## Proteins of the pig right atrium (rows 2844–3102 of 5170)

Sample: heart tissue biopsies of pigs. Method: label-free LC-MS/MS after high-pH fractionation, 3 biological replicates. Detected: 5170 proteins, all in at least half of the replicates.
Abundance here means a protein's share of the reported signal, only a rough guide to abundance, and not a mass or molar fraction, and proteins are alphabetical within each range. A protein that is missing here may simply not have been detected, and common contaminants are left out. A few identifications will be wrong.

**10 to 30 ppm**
- ABCB10, ATP-binding cassette, sub-family B (MDR/TAP), member 10
- ACSM3, acyl-CoA synthetase medium-chain family member 3
- ADA, adenosine deaminase
- ADNP, Sus scrofa activity-dependent neuroprotector homeobox (ADNP), mRNA.
- AGPS, alkylglycerone phosphate synthase
- ALDH16A1, aldehyde dehydrogenase 16 family, member A1
- ANKMY2, Sus scrofa ankyrin repeat and MYND domain containing 2 (ANKMY2), mRNA.
- ARGLU1
- ARHGAP18, Uncharacterized protein
- ARHGEF12, Rho guanine nucleotide exchange factor (GEF) 12
- ARHGEF17, Rho guanine nucleotide exchange factor (GEF) 17
- ATE1, arginyltransferase 1
- ATP6V0D1, ATPase, H+ transporting, lysosomal 38kDa, V0 subunit d1
- BNIP1, BCL2/adenovirus E1B 19kDa interacting protein 1
- BOLA1, bolA family member 1
- BTD, Uncharacterized protein
- C12orf10, chromosome 12 open reading frame 10
- C15orf52, chromosome 15 open reading frame 52
- C1orf198, chromosome 1 open reading frame 198
- C1R, complement component 1, r subcomponent
- CACNB2, calcium channel, voltage-dependent, beta 2 subunit
- CCDC47, coiled-coil domain containing 47
- CCDC90B, coiled-coil domain containing 90B
- CCNH, Sus scrofa cyclin H (CCNH), mRNA.
- CD59, CD59 glycoprotein
- CDH11, cadherin 11, type 2, OB-cadherin (osteoblast)
- CDKN2AIP, Uncharacterized protein
- CELF1, CUGBP, Elav-like family member 1
- CFAP36, cilia and flagella associated protein 36
- CHGB, Sus scrofa chromogranin B (secretogranin 1) (CHGB), mRNA.
- CHMP2B, charged multivesicular body protein 2B
- CNPY3, Protein canopy homolog 3
- COMMD6, TBC1 domain family, member 4
- COQ4, Ubiquinone biosynthesis protein COQ4 homolog, mitochondrial
- CPD, carboxypeptidase D
- CRP, Sus scrofa C-reactive protein, pentraxin-related (CRP), mRNA.
- CSNK2A2, Uncharacterized protein
- CSTF1, Sus scrofa cleavage stimulation factor, 3 pre-RNA, subunit 1, 50kDa (CSTF1), mRNA.
- CTCF, Uncharacterized protein
- CXADR
- DCAF7, DDB1 and CUL4 associated factor 7
- DCTN6, Sus scrofa dynactin 6 (DCTN6), mRNA.
- DDRGK1, DDRGK domain containing 1
- DIP2B, DIP2 disco-interacting protein 2 homolog B (Drosophila)
- DMXL1, Dmx-like 1
- DNAJB1, Sus scrofa DnaJ (Hsp40) homolog, subfamily B, member 1 (DNAJB1), mRNA.
- DOCK9, dedicator of cytokinesis 9
- DPP9, dipeptidyl-peptidase 9
- DR1, down-regulator of transcription 1, TBP-binding (negative cofactor 2)
- DRAP1, DR1-associated protein 1 (negative cofactor 2 alpha)
- EEFSEC, Uncharacterized protein
- EFEMP2, EGF containing fibulin-like extracellular matrix protein 2
- EHBP1, Uncharacterized protein
- EIF4G3
- EMC2, ER membrane protein complex subunit 2
- EMILIN2, elastin microfibril interfacer 2
- ENSSSCG00000002296, retinol dehydrogenase 11 (all-trans/9-cis/11-cis)
- ENSSSCG00000002437
- ENSSSCG00000002725
- ENSSSCG00000002953, Uncharacterized protein
- ENSSSCG00000003347, mitochondrial ribosomal protein L20
- ENSSSCG00000004221, histidine triad nucleotide binding protein 3
- ENSSSCG00000006246, coiled-coil-helix-coiled-coil-helix domain containing 7
- ENSSSCG00000007550, cytochrome c oxidase assembly homolog 19 (S. cerevisiae)
- ENSSSCG00000009323, microtubule associated tumor suppressor candidate 2
- ENSSSCG00000010268, eukaryotic translation initiation factor 4E binding protein 2
- ENSSSCG00000010321, catechol-O-methyltransferase domain containing 1
- ENSSSCG00000011565, BRICK1, SCAR/WAVE actin-nucleating complex subunit
- ENSSSCG00000013277, tumor protein p53 inducible protein 11
- ENSSSCG00000013369
- ENSSSCG00000015305, GTP-binding protein 10 (putative)
- ENSSSCG00000015503, mitochondrial ribosomal protein S14
- ENSSSCG00000015597, neudesin neurotrophic factor
- ENSSSCG00000016154, Uncharacterized protein
- ENSSSCG00000016408
- ENSSSCG00000016879, mitochondrial ribosomal protein S30
- ENSSSCG00000017065
- ENSSSCG00000021029, Uncharacterized protein
- ENSSSCG00000021128, heterogeneous nuclear ribonucleoprotein H2 (H)
- ENSSSCG00000021854
- ENSSSCG00000021972, ubiquitin-like 4A
- ENSSSCG00000022165, Uncharacterized protein
- ENSSSCG00000022908
- ENSSSCG00000023496, Uncharacterized protein
- ENSSSCG00000025127, LIM domain 7
- ENSSSCG00000025392, Uncharacterized protein
- ENSSSCG00000025457
- ENSSSCG00000025600, ClpB caseinolytic peptidase B homolog (E. coli)
- ENSSSCG00000025886, Uncharacterized protein
- ENSSSCG00000025933, inosine triphosphatase (nucleoside triphosphate pyrophosphatase)
- ENSSSCG00000026291, chromosome 9 open reading frame 64
- ENSSSCG00000026540, Uncharacterized protein
- ENSSSCG00000026732, Uncharacterized protein
- ENSSSCG00000027046
- ENSSSCG00000027168, Uncharacterized protein
- ENSSSCG00000027308, mitogen-activated protein kinase 12
- ENSSSCG00000027350, dipeptidyl-peptidase 7
- ENSSSCG00000027374, chromosome 1 open reading frame 50
- ENSSSCG00000027665, Uncharacterized protein
- ENSSSCG00000027699, Uncharacterized protein
- ENSSSCG00000027995, Uncharacterized protein
- ENSSSCG00000028090, dual specificity phosphatase 23
- ENSSSCG00000028102, toll interacting protein
- ENSSSCG00000028164, Uncharacterized protein
- ENSSSCG00000028491, signal recognition particle 9kDa
- ENSSSCG00000028870, inter-alpha-trypsin inhibitor heavy chain 2
- ENSSSCG00000029117, integrin alpha FG-GAP repeat containing 1
- ENSSSCG00000029162
- ENSSSCG00000029531, Uncharacterized protein
- ENSSSCG00000029618, Uncharacterized protein
- ENSSSCG00000029900, dystrophia myotonica-protein kinase
- ENSSSCG00000030054
- ENSSSCG00000030183, Golgi SNAP receptor complex member 2
- ENSSSCG00000030512
- ENY2
- EPN3, Uncharacterized protein
- ERLIN1, Sus scrofa ER lipid raft associated 1 (ERLIN1), mRNA.
- EXOC5, exocyst complex component 5
- EXOG, endo/exonuclease (5-3), endonuclease G-like
- F10, coagulation factor X
- FAAH, fatty acid amide hydrolase
- FAT1, FAT atypical cadherin 1
- FKBP10, FK506 binding protein 10, 65 kDa
- FUBP3, far upstream element (FUSE) binding protein 3
- FUCA1, fucosidase, alpha-L- 1, tissue
- FUCA2, fucosidase, alpha-L- 2, plasma
- GABARAPL2, GABA(A) receptor-associated protein-like 2
- GALNT2, polypeptide N-acetylgalactosaminyltransferase 2
- GGA2, golgi-associated, gamma adaptin ear containing, ARF binding protein 2
- GGA3, golgi-associated, gamma adaptin ear containing, ARF binding protein 3
- GIT1, G protein-coupled receptor kinase interacting ArfGAP 1
- GLUL, Sus scrofa glutamate-ammonia ligase (GLUL), mRNA.
- GNA13, guanine nucleotide binding protein (G protein), alpha 13
- GNG11, guanine nucleotide binding protein (G protein), gamma 11
- GOPC, golgi-associated PDZ and coiled-coil motif containing
- GRIPAP1, Uncharacterized protein
- GRWD1, glutamate-rich WD repeat containing 1
- GSK3A, Uncharacterized protein
- HDAC6, histone deacetylase 6
- HIF1AN, Uncharacterized protein
- HMGN4, high mobility group nucleosomal binding domain 4
- HSPA12A, heat shock 70kDa protein 12A
- HSPB8, heat shock 22kDa protein 8
- IGF2BP2, insulin-like growth factor 2 mRNA binding protein 2
- IKBKG, Sus scrofa inhibitor of kappa light polypeptide gene enhancer in B-cells, kinase gamma (IKBKG), mRNA.
- IRF2BPL, interferon regulatory factor 2 binding protein-like
- ITGA8, integrin, alpha 8
- ITGAL, Sus scrofa integrin, alpha L (antigen CD11A (p180), lymphocyte function-associated antigen 1
- ITGB1BP2, integrin beta 1 binding protein (melusin) 2
- KDELC1, Uncharacterized protein
- LACTB, lactamase, beta
- LACTB2, lactamase, beta 2
- LAMP2, lysosomal-associated membrane protein 2
- LBP, Sus scrofa lipopolysaccharide binding protein (LBP), mRNA.
- LIAS, lipoic acid synthetase
- LOC606742, centrin, EF-hand protein, 2
- LRIG1, leucine-rich repeats and immunoglobulin-like domains 1
- MAP4K4, mitogen-activated protein kinase kinase kinase kinase 4
- MIGA2, family with sequence similarity 73, member B
- MLH3, mutL homolog 3
- MMRN2, Uncharacterized protein
- MRC1, mannose receptor, C type 1
- MRPL17, mitochondrial ribosomal protein L17
- MRPS2, mitochondrial ribosomal protein S2
- MRPS28, mitochondrial ribosomal protein S28
- MTM1, myotubularin 1
- MTMR2, myotubularin related protein 2
- MUL1, mitochondrial E3 ubiquitin protein ligase 1
- MYZAP, myocardial zonula adherens protein
- NAAA, N-acylethanolamine acid amidase
- NDUFAF1, NADH dehydrogenase (ubiquinone) complex I, assembly factor 1
- NEURL4, Uncharacterized protein
- NFIX, Nuclear factor 1
- NOVA2, neuro-oncological ventral antigen 2
- NQO1, NAD(P)H dehydrogenase, quinone 1
- NRAS, Sus scrofa neuroblastoma RAS viral (v-ras) oncogene homolog (NRAS), mRNA.
- NSDHL, NAD(P) dependent steroid dehydrogenase-like
- NT5E, 5-nucleotidase, ecto (CD73)
- NTMT1, N-terminal Xaa-Pro-Lys N-methyltransferase 1
- NUDT21, Uncharacterized protein
- NUDT5, Uncharacterized protein
- NUP133, nucleoporin 133kDa
- OAS2, 2-5-oligoadenylate synthetase 2, 69/71kDa
- OTUD6B, OTU domain containing 6B
- PCDH1, protocadherin 1
- PDE4D, phosphodiesterase 4D, cAMP-specific
- PDE6C, phosphodiesterase 6C, cGMP-specific, cone, alpha prime
- PEX14, peroxisomal biogenesis factor 14
- PGLYRP1, peptidoglycan recognition protein 1
- PGLYRP2, peptidoglycan recognition protein 2
- PHKG1, Uncharacterized protein
- PKR, eukaryotic translation initiation factor 2-alpha kinase 2
- PLBD2, phospholipase B domain containing 2
- PLCG1, phospholipase C, gamma 1
- PLRG1, Uncharacterized protein
- PODXL, podocalyxin-like
- PPM1G, protein phosphatase, Mg2+/Mn2+ dependent, 1G
- PPP1CC, protein phosphatase 1, catalytic subunit, gamma isozyme
- PPP1R8, protein phosphatase 1, regulatory subunit 8
- PPP6R2, protein phosphatase 6, regulatory subunit 2
- PRKAG1, Sus scrofa protein kinase, AMP-activated, gamma 1 non-catalytic subunit (PRKAG1), mRNA.
- PRPF3
- PRRC1, Uncharacterized protein
- PTPN1, Sus scrofa protein tyrosine phosphatase, non-receptor type 1 (PTPN1), mRNA.
- PTPN21, protein tyrosine phosphatase, non-receptor type 21
- PUDP, haloacid dehalogenase-like hydrolase domain containing 1
- PUM2, pumilio RNA-binding family member 2
- PUS1, pseudouridylate synthase 1
- RAB3A, Sus scrofa RAB3A, member RAS oncogene family (RAB3A), mRNA.
- RAD21, Uncharacterized protein
- RASA1, RAS p21 protein activator (GTPase activating protein) 1
- RBM15, RNA binding motif protein 15
- RBM26, RNA binding motif protein 26
- RBM3, Sus scrofa RNA binding motif (RNP1, RRM) protein 3 (RBM3), mRNA.
- RCC2, regulator of chromosome condensation 2
- RETN, Sus scrofa resistin (RETN), mRNA.
- RETSAT, All-trans-retinol 13,14-reductase
- RRAGC
- RTF1, Rtf1, Paf1/RNA polymerase II complex component, homolog (S. cerevisiae)
- S100A4, S100 calcium binding protein A4
- SART1, squamous cell carcinoma antigen recognized by T cells
- SAT2, Thialysine N-epsilon-acetyltransferase
- SERPINA7, Sus scrofa serpin peptidase inhibitor, clade A (alpha-1 antiproteinase, antitrypsin), member 7 (SERPINA7), mRNA.
- SFXN3, sideroflexin 3
- SLC12A2, solute carrier family 12 (sodium/potassium/chloride transporter), member 2
- SLC12A7, solute carrier family 12 (potassium/chloride transporter), member 7
- SLC2A4, Solute carrier family 2, facilitated glucose transporter member 4
- SLC5A10
- SMAD4, Mothers against decapentaplegic homolog 4
- SMARCD3, SWI/SNF related, matrix associated, actin dependent regulator of chromatin, subfamily d, member 3
- SMC4, structural maintenance of chromosomes 4
- SMCHD1, Uncharacterized protein
- SNCA, Sus scrofa synuclein, alpha (non A4 component of amyloid precursor) (SNCA), mRNA.
- SNRPC, small nuclear ribonucleoprotein polypeptide C
- SRM, spermidine synthase
- STAMBP, STAM binding protein
- STT3A, STT3A, subunit of the oligosaccharyltransferase complex (catalytic)
- SUPT6H
- TAF15, Uncharacterized protein
- TBC1D17, TBC1 domain family, member 17
- TDRD3, Uncharacterized protein
- TFEB, transcription factor EB
- TMCO1, Sus scrofa transmembrane and coiled-coil domains 1 (TMCO1), mRNA.
- TRAK1, trafficking protein, kinesin binding 1
- TRIM47, tripartite motif containing 47
- TSC22D2, TSC22 domain family, member 2
- TSNAX
- TSTD1, thiosulfate sulfurtransferase (rhodanese)-like domain containing 1
- U2SURP, U2 snRNP-associated SURP domain containing
- UBE2V2, ubiquitin-conjugating enzyme E2 variant 2
- UFSP2, UFM1-specific peptidase 2
- USE1, unconventional SNARE in the ER 1 homolog (S. cerevisiae)
- USP10, Uncharacterized protein
- VARS2, valyl-tRNA synthetase 2, mitochondrial
- XRN2, 5-3 exoribonuclease 2
- YLPM1, Uncharacterized protein
- ZFR
- ZFYVE19, zinc finger, FYVE domain containing 19
- ZRANB2, Sus scrofa zinc finger protein 265 (LOC733651), mRNA.